Arabidopsis thaliana CEP2 (KDEL-tailed cysteine endopeptidase CEP2)

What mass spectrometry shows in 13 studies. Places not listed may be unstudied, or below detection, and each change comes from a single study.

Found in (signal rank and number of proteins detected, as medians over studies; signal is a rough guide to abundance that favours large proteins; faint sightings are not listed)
* root; no. 1300 of 5700 (6 studies, 500 to 4400)
* seedling; no. 2400 of 6100 (5 studies, 1800 to 3000)

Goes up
* Arabidopsis thaliana Col-0 plants; nitrogen starvation vs control with nitrogen: 6.6x (n=4)
* Arabidopsis thaliana plants; nitrogen starvation vs control with nitrogen, in atg5 knockout: 8.5x (n=4)
* Arabidopsis thaliana plants; nitrogen starvation vs control with nitrogen, in atg7 knockout: 8.8x (n=4)
* Arabidopsis thaliana plants; nitrogen starvation vs control with nitrogen, in atg8 nine-gene mutant: 8.1x (n=4)

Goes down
* 12-day-old Arabidopsis thaliana seedlings; snap33-1 mutant vs wild type: 2.5x (n=3)